Title: Fjoh_3226 – RND efflux system, outer membrane lipoprotein, NodT family, Flavobacterium johnsoniae [A5FEY6]

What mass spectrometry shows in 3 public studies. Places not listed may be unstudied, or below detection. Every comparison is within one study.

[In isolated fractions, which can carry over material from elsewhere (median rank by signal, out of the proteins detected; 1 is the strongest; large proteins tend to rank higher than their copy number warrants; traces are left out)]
• cultured cells, membranes  rank 120 of 1700 (2 studies, 68 to 180)
• cultured cells, outer membrane  rank 300 of 1800 (1 study)

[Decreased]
• outer membrane fraction of Flavobacterium johnsoniae UW101 grown in CYE medium | lolB1 deletion vs wild type | 3.3-fold (n=5)